mrps35 Small ribosomal subunit protein mS35 in Danio rerio

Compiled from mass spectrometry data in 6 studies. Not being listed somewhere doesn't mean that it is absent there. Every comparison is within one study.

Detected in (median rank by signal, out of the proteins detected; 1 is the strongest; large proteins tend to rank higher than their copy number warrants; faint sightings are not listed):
larval trunk	no. 2700 of 5700 (1 study)
ventricle	no. 2600 of 5000 (1 study)
PAC2 cells	no. 3000 of 6400 (1 study)
embryo	no. 2900 of 5700 (2 studies, 1400 to 4300)
atrium	no. 3000 of 5300 (1 study)
liver	no. 3200 of 5200 (1 study)

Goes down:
day 18 (early stationary phase) vs day 7 (mid-exponential phase), in zebrafish PAC2 embryonic cell line cultured cells: 1.6× (n=3)